Title: RTF1 homolog, Paf1/RNA polymerase II complex component (RTF1), Gallus gallus

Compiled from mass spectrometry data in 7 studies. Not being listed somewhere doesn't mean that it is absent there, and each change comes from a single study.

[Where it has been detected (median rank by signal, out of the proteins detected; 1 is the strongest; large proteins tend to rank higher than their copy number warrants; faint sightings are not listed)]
* bursa of Fabricius (Gallus gallus with Reticuloendotheliosis virus)	no. 910 of 5600 (1 study)
* DT40 cells	no. 1900 of 4100 (1 study)
* midbrain	no. 2800 of 5800 (1 study)
* chondrogenic micromass culture	no. 3000 of 5900 (1 study)
* brain	no. 3600 of 6300 (1 study)
* liver	no. 3400 of 5300 (1 study)

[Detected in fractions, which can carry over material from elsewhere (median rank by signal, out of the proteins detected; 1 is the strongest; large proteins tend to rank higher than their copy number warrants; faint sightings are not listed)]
* DT40 cells, chromatin	no. 240 of 4200 (1 study)

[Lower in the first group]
* chondrogenic micromass cultures from chicken embryonic limb bud chondroprogenitor cells; day 15 vs day 1 of chondrogenic culture: quantified only in Day 1 (n=3)
* chondrogenic micromass cultures from chicken embryonic limb bud chondroprogenitor cells; day 6 vs day 1 of chondrogenic culture: quantified only in Day 1 (n=3)

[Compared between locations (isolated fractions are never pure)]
* Gallus gallus embryo cells; migrasomes (collagen) vs cell body: 1.4-fold lower (n=3)
* Gallus gallus embryo cells; migrasomes (trypsin) vs cell body: 1.5-fold lower (n=2)